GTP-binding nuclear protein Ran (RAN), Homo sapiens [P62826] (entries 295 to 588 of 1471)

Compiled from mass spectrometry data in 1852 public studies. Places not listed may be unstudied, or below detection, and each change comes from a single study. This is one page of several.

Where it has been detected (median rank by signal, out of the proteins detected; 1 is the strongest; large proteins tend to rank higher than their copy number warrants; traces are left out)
U-87 MG cells — #120 of 5200 (4 studies, 93 to 340)
A549 cells (Homo sapiens with Severe acute respiratory syndrome coronavirus 2) — #110 of 4100 (4 studies, 98 to 740)
UT-7 cells — #130 of 5900 (1 study)
dental pulp stem cells — #110 of 4400 (1 study)
lentoid bodies — #160 of 8700 (1 study)
OSU-CLL cells — #49 of 840 (1 study)
EGI-1 cells — #130 of 5800 (1 study)
AC16 cells (Homo sapiens with Severe acute respiratory syndrome coronavirus 2) — #110 of 4400 (1 study)
gastric cancer cell lines — #150 of 7500 (1 study)
cortical neurons — #79 of 2200 (1 study)
UMRC-2 cells — #84 of 2400 (1 study)
OVCAR-3 cells — #150 of 7300 (3 studies, 59 to 170)
A431/CCKBR cells — #100 of 3500 (1 study)
cardiac organoids — #120 of 5200 (2 studies, 100 to 140)
Caco-2 cells — #120 of 4500 (7 studies, 14 to 130)
HGEK-16 gingival keratinocytes (Homo sapiens with Aggregatibacter aphrophilus) — #100 of 3300 (1 study)
SK-MEL-28 cells — #150 of 7000 (2 studies, 120 to 170)
DKFZ-BT66 cells — #130 of 5700 (1 study)
pancreatic duct-like organoids — #130 of 5200 (2 studies, 110 to 140)
hTERT-BJ-5ta fibroblasts — #85 of 2300 (1 study)
endothelial colony forming cells — #160 of 8300 (1 study)
AML cells — #140 of 5800 (4 studies, 12 to 360)
PNT1A cells — #130 of 5300 (1 study)
fibroblasts — #140 of 5700 (6 studies, 27 to 810)
SK-N-BE(2) cells (Homo sapiens with Human alphaherpesvirus 3) — #130 of 5600 (1 study)
BT12 cells — #87 of 2400 (1 study)
DAOY cells — #140 of 5900 (2 studies, 41 to 240)
HK-2 cells — #120 of 4600 (2 studies, 71 to 170)
EOL-1 cells — #140 of 5900 (1 study)
Huh7 cells (Homo sapiens with Zika virus) — #77 of 1800 (1 study)
HGEK-16 gingival keratinocytes — #100 of 3100 (1 study)
HGEK-16 gingival keratinocytes (Homo sapiens with Aggregatibacter aphrophilus with Aggregatibacter actinomycetemcomitans) — #100 of 3300 (1 study)
RPTEC/TERT1 cells — #110 of 3300 (2 studies, 97 to 110)
HGEK-16 gingival keratinocytes (Homo sapiens with Aggregatibacter actinomycetemcomitans) — #110 of 3300 (1 study)
iPSC-derived endothelial cells — #150 of 6700 (1 study)
THP-1 cells — #120 of 4400 (20 studies, middle half 59 to 180)
aortic endothelial cells — #140 of 6100 (2 studies, 77 to 210)
ovarian tumor — #160 of 7300 (3 studies, 36 to 180)
myoblasts — #96 of 2700 (2 studies, 59 to 130)
skeletal muscle organoids — #56 of 920 (1 study)
memory T cells — #140 of 5500 (1 study)
pancreatic cancer cell lines — #110 of 3500 (1 study)
451Lu cells — #120 of 4000 (1 study)
Burkitt lymphoma tumor — #130 of 4900 (1 study)
SeAx cells — #110 of 3500 (1 study)
mature monocyte-derived dendritic cells — #120 of 3800 (1 study)
Huh7 cells (Homo sapiens with Poliovirus) — #79 of 1800 (1 study)
colorectal tumor — #120 of 4000 (5 studies, 74 to 270)
mature monocyte-derived dendritic cells (Homo sapiens with human herpesvirus 1) — #120 of 3800 (1 study)
CD8+ T cell clones — #100 of 2800 (1 study)
monocyte-derived mature dendritic cells — #120 of 3900 (1 study)
colon organoids — #110 of 3300 (3 studies, 69 to 180)
intestinal organoid monolayers (Homo sapiens with microbial community) — #150 of 6300 (1 study)
T-ALL cells — #130 of 4800 (2 studies, 110 to 160)
H1688 cells — #88 of 2200 (1 study)
U2OS cells — #130 of 4800 (20 studies, middle half 44 to 250)
22Rv1 cells — #140 of 5100 (9 studies, middle half 130 to 210)
Capan-2 cells — #94 of 2400 (3 studies, 72 to 140)
monocyte-derived mature dendritic cells (Homo sapiens with Human alphaherpesvirus 1) — #120 of 3900 (1 study)
THP-1 cells (Homo sapiens with Semliki Forest virus) — #140 of 4900 (1 study)
naive B cells — #110 of 3300 (2 studies, 98 to 120)
teratoma — #110 of 3400 (1 study)
regulatory T cells — #110 of 3100 (1 study)
monocyte-derived mature dendritic cells (Homo sapiens with Human alphaherpesvirus 2) — #120 of 3900 (1 study)
RPE1 cells — #110 of 3000 (6 studies, 79 to 160)
differentiated SH-SY5Y cells — #71 of 1300 (1 study)
Mono-Mac-6 cells — #150 of 6000 (1 study)
glioblastoma tumor — #110 of 3100 (1 study)
MDA-MB-231 cells — #130 of 4100 (40 studies, middle half 73 to 260)
HLE-B3 cells — #130 of 4600 (1 study)
mature monocyte-derived dendritic cells (Homo sapiens with human herpesvirus 2) — #120 of 3800 (1 study)
Calu-3 cells — #170 of 7400 (2 studies, 50 to 290)
MM6 cells — #150 of 5900 (1 study)
pancreatic ductal adenocarcinoma cells — #75 of 1400 (1 study)
Caco-2 cells (Homo sapiens with Severe acute respiratory syndrome coronavirus 2) — #140 of 5100 (4 studies, 100 to 590)
low-grade serous ovarian cancer cells — #120 of 3400 (1 study)
Caki-2 cells — #92 of 2100 (2 studies, 87 to 98)
hTERT RPE-1 cells — #170 of 7100 (3 studies, 88 to 810)
conventional CD4+ T cells — #110 of 3000 (1 study)
VL-17A cells — #160 of 6100 (1 study)
blood — #63 of 950 (3 studies, 20 to 190)
iPSC-derived myoblasts — #160 of 5700 (1 study)
patient-derived tumoroids — #170 of 6600 (1 study)
MO3.13 cells — #88 of 1800 (4 studies, 63 to 110)
H1944 cells — #110 of 2700 (1 study)
astrocytes — #130 of 4000 (3 studies, 120 to 640)
monocytes (Homo sapiens with Zika virus) — #110 of 2800 (1 study)
ACH-3P cells — #100 of 2600 (1 study)
92-1 cells — #110 of 2900 (1 study)
UM-UC-3 cells — #130 of 4100 (2 studies, 62 to 200)
CD3+ T cells — #120 of 3100 (1 study)
cardiac fibroblasts — #120 of 3200 (2 studies, 79 to 160)
AMO-1 cells — #130 of 3900 (2 studies, 120 to 150)
skin organoid epidermis — #180 of 7100 (1 study)
dermal fibroblasts — #150 of 5300 (10 studies, middle half 100 to 280)
NCH82 cells — #110 of 2600 (1 study)
liver sinusoidal endothelial cells — #170 of 6800 (1 study)
SKM-1 cells — #160 of 6000 (1 study)
low-grade serous ovarian carcinoma cell lines — #160 of 5500 (1 study)
articular chondrocytes — #130 of 4000 (2 studies, 120 to 140)
TIG-3 cells — #170 of 6700 (1 study)
HPDE cells — #110 of 2500 (1 study)
NCI-H292 cells — #96 of 2000 (1 study)
UPMD2 cells — #120 of 3200 (1 study)
nasal epithelium ALI culture — #140 of 4300 (1 study)
CFPAC-1 cells — #100 of 2200 (2 studies)
SK-N-SH cells (Homo sapiens with West Nile virus) — #120 of 3200 (1 study)
stem cell-derived islets — #150 of 4700 (1 study)
TT cells — #200 of 8100 (1 study)
Expi293F cells — #130 of 3400 (1 study)
THP-1 macrophages — #140 of 4000 (10 studies, middle half 100 to 190)
H4 cells — #160 of 5100 (1 study)
AsPC-1 cells — #140 of 4000 (3 studies, 100 to 380)
OCI cells — #120 of 2900 (1 study)
HepAD38 cells — #150 of 4400 (1 study)
hepatic progenitor cells — #130 of 3400 (1 study)
coronary artery endothelial cells — #140 of 3900 (4 studies, 36 to 320)
Caki-1 cells — #100 of 2200 (3 studies, 66 to 170)
N/TERT keratinocytes — #150 of 4700 (1 study)
nasal epithelium ALI culture (Homo sapiens with Severe acute respiratory syndrome coronavirus 2) — #150 of 4300 (1 study)
oral squamous cell carcinoma — #150 of 4600 (1 study)
CD8+ T cells — #110 of 2400 (4 studies, 18 to 150)
epidermis of skin equivalent — #140 of 3700 (1 study)
OMM2.3 cells — #130 of 3300 (1 study)
vertebra — #170 of 5700 (1 study)
NLF cells — #140 of 3600 (1 study)
tumor interstitial fluid — #84 of 1400 (2 studies)
stem cell-derived cardiomyocyte aggregates — #140 of 4000 (1 study)
WPMY-1 cells — #130 of 3100 (1 study)
skull bone marrow — #150 of 4300 (1 study)
bone marrow mesenchymal progenitor cells — #130 of 3500 (1 study)
SW480 and SW620 cells — #140 of 3700 (1 study)
pheochromocytoma cells — #140 of 3600 (1 study)
PL-21 cells — #180 of 5700 (1 study)
rectal cancer — #150 of 4000 (1 study)
SUM159PT cells — #170 of 5600 (6 studies, 24 to 400)
iPSC-derived astrocytes — #190 of 6800 (4 studies, 64 to 530)
SUIT-2 cells — #110 of 2300 (2 studies, 97 to 130)
brainstem — #150 of 4000 (1 study)
peripheral blood leukemia cells — #180 of 5600 (3 studies, 170 to 220)
HFF-1 cells — #160 of 4700 (4 studies, 22 to 230)
enteroids — #190 of 6300 (1 study)
iPSC-derived cardiomyocytes — #160 of 4600 (8 studies, middle half 78 to 270)
786-O cells — #98 of 1600 (3 studies, 62 to 250)
myoblasts (Homo sapiens with Zika virus) — #140 of 3300 (1 study)
Huh7 cells (Homo sapiens with Severe acute respiratory syndrome coronavirus 2) — #190 of 5900 (2 studies, 70 to 310)
melanoma — #210 of 7300 (3 studies, 34 to 280)
thymus — #140 of 3100 (1 study)
NCI-H838 cells — #140 of 3100 (1 study)
RMG-1 cells — #120 of 2500 (1 study)
KM12L4a cells — #190 of 5600 (1 study)
dermal lymphatic endothelial cells — #170 of 4600 (1 study)
Hs 766T cells — #120 of 2400 (2 studies, 120 to 130)
SK-N-SH cells — #140 of 3300 (1 study)
SCC-25 cells — #140 of 3300 (1 study)
NCI-H929 cells — #230 of 8500 (1 study)
RERF-LC-KJ cells — #140 of 3300 (1 study)
OE33 cells — #170 of 4600 (2 studies, 120 to 220)
KM12 cells — #190 of 5500 (2 studies, 87 to 290)
SK-N-SH cells (Homo sapiens with Japanese encephalitis virus) — #140 of 3200 (1 study)
bone marrow mesenchymal stem cells — #160 of 4000 (3 studies, 130 to 520)
neuroblastoma cells — #100 of 1600 (3 studies, 16 to 150)
HaCaT cells — #120 of 2300 (10 studies, middle half 76 to 190)
Huh-7 Lunet cells — #130 of 2700 (1 study)
infected red blood cells (Plasmodium falciparum with Homo sapiens) — #110 of 1900 (1 study)
WM989-A6-G3 cells — #44 of 280 (1 study)
alveolar type 2 epithelial cells — #130 of 2600 (1 study)
pluripotent stem cell-derived neurons — #170 of 4100 (1 study)
CuFi-5 cells — #160 of 3700 (1 study)
SK-OV-3 cells — #150 of 3400 (6 studies, 45 to 600)
bronchial epithelial cells (Homo sapiens with Severe acute respiratory syndrome-related coronavirus) — #190 of 5400 (1 study)
organotypic epidermis — #220 of 6700 (1 study)
SQ20B cells — #150 of 3200 (1 study)
U1 cells (Homo sapiens with Human immunodeficiency virus 1) — #210 of 6400 (1 study)
glioblastoma — #160 of 3400 (8 studies, middle half 120 to 210)
UPMM3 cells — #150 of 3200 (1 study)
BT-20 cells — #210 of 6000 (2 studies, 43 to 380)
MNT-1 cells — #210 of 5800 (2 studies, 170 to 240)
LNCaP-abl cells — #120 of 1900 (1 study)
testicular peritubular cells — #140 of 2600 (2 studies, 99 to 180)
UPMM2 cells — #150 of 3000 (1 study)
bone marrow mesenchymal stromal cells — #190 of 4800 (2 studies, 120 to 260)
BxPC-3 cells — #150 of 2800 (4 studies, 110 to 150)
skin fibroblasts — #180 of 3900 (10 studies, middle half 120 to 350)
KGN cells — #180 of 4100 (3 studies, 97 to 180)
neural retina — #80 of 810 (1 study)
CD34+ bone marrow cells — #180 of 4100 (1 study)
iPSC-derived microglia — #190 of 4800 (4 studies, 85 to 620)
C-33 A cells — #100 of 1400 (1 study)
cytotrophoblast progenitor cells — #150 of 2900 (1 study)
colorectal adenoma — #210 of 5200 (2 studies, 160 to 260)
cardiac microtissue — #170 of 3300 (1 study)
peripheral blood AML blasts — #220 of 5500 (1 study)
gingival epithelial cells — #98 of 1100 (1 study)
iPSC-derived macrophages — #200 of 4500 (4 studies, 85 to 290)
KYSE-270 cells — #260 of 8300 (1 study)
glioblastoma stem cells — #160 of 2900 (2 studies, 67 to 250)
iPSC-derived podocytes — #170 of 3400 (1 study)
trophectoderm stem cells — #160 of 3000 (1 study)
adipose-derived stem cells — #160 of 3100 (1 study)
foreskin fibroblasts — #160 of 3000 (3 studies, 150 to 1100)
U-937 cells — #210 of 4900 (7 studies, 76 to 330)
BT-474 cells — #230 of 5800 (4 studies, 35 to 420)
HSMM-C3 cells — #190 of 4100 (1 study)
HPAC cells — #140 of 2200 (2 studies)
NBL-S cells — #180 of 3900 (1 study)
bone marrow stromal cells — #160 of 2800 (2 studies, 120 to 200)
lung tumor — #210 of 4700 (5 studies, 58 to 1200)
bronchial epithelial cells (Homo sapiens with Severe acute respiratory syndrome coronavirus 2) — #220 of 5400 (1 study)
retina — #190 of 4100 (2 studies, 170 to 210)
bronchial epithelial cells — #180 of 3700 (3 studies, 140 to 240)
HFE cells — #120 of 1700 (1 study)
Huh7 cells (Homo sapiens with Dengue virus) — #130 of 1800 (1 study)
umbilical cord blood — #140 of 2200 (1 study)
prostate cancer cells — #210 of 4500 (4 studies, 51 to 270)
BT40 cells — #210 of 4600 (1 study)
ABC-1 cells — #180 of 3300 (1 study)
NALM-6 cells — #280 of 8100 (1 study)
H1975 cells — #170 of 3000 (1 study)
ovary — #190 of 3600 (2 studies, 180 to 200)
Hs68 cells — #110 of 1200 (1 study)
perirhinal cortex — #220 of 4900 (1 study)
SCC13 cells — #210 of 4400 (1 study)
ascending colon — #150 of 2300 (1 study)
HCC38 cells — #98 of 960 (1 study)
pancreatic cancer cells — #250 of 6300 (3 studies, 130 to 250)
paraganglioma — #190 of 3500 (1 study)
MRC-5 cells — #160 of 2400 (2 studies, 110 to 200)
transplanted colon organoids — #220 of 4700 (1 study)
melanoma tumor — #170 of 2700 (1 study)
MEL202 R625G-DEG cells — #280 of 7900 (1 study)
RH36 cells — #210 of 4300 (1 study)
HFF-1 cells (Homo sapiens with Monkeypox virus) — #180 of 3000 (1 study)
1411H cells — #150 of 2100 (1 study)
3D intestinal model (Homo sapiens with Entamoeba histolytica) — #110 of 1200 (1 study)
mammary epithelial and breast cancer cell lines — #220 of 4300 (1 study)
HPNE cells — #170 of 2600 (2 studies)
RPMI-8226 cells — #230 of 4900 (3 studies, 57 to 260)
HCT-15 cells — #250 of 5900 (2 studies, 34 to 470)
pelvis — #240 of 5400 (1 study)
epidermal keratinocytes — #180 of 2900 (3 studies, 150 to 490)
LN-229 cells — #150 of 2000 (2 studies, 59 to 240)
epithelial cells — #180 of 2900 (1 study)
tonsil — #200 of 3600 (2 studies, 200 to 210)
RD cells (Homo sapiens with Enterovirus A71) — #170 of 2600 (1 study)
peripheral blood mononuclear cells — #260 of 5900 (5 studies, 180 to 440)
H1792 cells — #180 of 2900 (1 study)
aortic smooth muscle cells — #250 of 5300 (1 study)
OE19 cells — #200 of 3200 (1 study)
THP-1 cells (Homo sapiens with Mycobacterium marinum) — #190 of 3100 (1 study)
PEO1 cells — #280 of 6300 (1 study)
kidney organoids — #220 of 3800 (2 studies, 86 to 340)
HEK293T cells (Homo sapiens with Severe acute respiratory syndrome coronavirus 2) — #250 of 5200 (1 study)
MDA-MB-436 cells — #140 of 1600 (1 study)
3D intestinal model — #120 of 1100 (1 study)
lateral ganglionic eminence — #98 of 770 (1 study)
ERα-CALUX cells — #240 of 4700 (1 study)
HMC3 cells — #320 of 8100 (2 studies, 180 to 460)
induced hepatocytes — #280 of 5900 (1 study)
bladder cancer cell lines — #250 of 4900 (1 study)
jejunal mucosa — #290 of 6400 (1 study)
GP2d cells — #290 of 6200 (1 study)
EBC-1 cells — #260 of 5000 (2 studies, 150 to 360)
olfactory mucosa — #210 of 3300 (1 study)
skin-derived mast cells — #230 of 4100 (1 study)
MKN45 cells — #180 of 2400 (1 study)
WM-266-4 cells — #180 of 2500 (1 study)
MDA-MB-468 cells — #280 of 5600 (5 studies, 82 to 470)
meibomian gland carcinoma cells — #230 of 3800 (1 study)
C-28/I2 cells — #230 of 3800 (1 study)
bile — #170 of 2000 (2 studies, 110 to 220)
MDA-MB-231-LM2 cells — #280 of 5600 (1 study)
articular cartilage — #230 of 3800 (2 studies, 170 to 300)
Huh7 cells (Homo sapiens with SARS coronavirus) — #300 of 6500 (1 study)
brain — #260 of 4700 (5 studies, 100 to 460)
breast tumor — #210 of 3200 (9 studies, middle half 180 to 370)
SNU-C5 cells (Homo sapiens with Escherichia coli) — #360 of 9100 (1 study)
iPSC-derived skeletal muscle cells — #130 of 1200 (1 study)
blood neutrophils — #220 of 3500 (10 studies, middle half 180 to 240)
HFF-1 cells (Homo sapiens with Human betaherpesvirus 5) — #270 of 5100 (1 study)
gingival crevicular fluid (Homo sapiens with microbial community) — #190 of 2500 (1 study)
T2 cells — #260 of 4700 (1 study)
placenta — #150 of 1600 (3 studies, 140 to 280)
olfactory bulb — #210 of 3000 (2 studies, 120 to 310)
osteosarcoma cells — #320 of 7100 (1 study)
fibroblasts (Homo sapiens with human cytomegalovirus) — #310 of 6600 (1 study)
bone marrow plasma cells — #280 of 4900 (2 studies, 230 to 320)
ovarian carcinoma — #260 of 4400 (1 study)
exocrine pancreas — #300 of 5800 (2 studies, 280 to 320)
placental villi (Homo sapiens with Zika virus) — #220 of 3200 (1 study)
A-498 cells — #290 of 5300 (2 studies, 110 to 470)
SiHa cells — #150 of 1400 (1 study)
oral squamous cell carcinoma tissue — #160 of 1700 (1 study)
MKN cells — #190 of 2200 (1 study)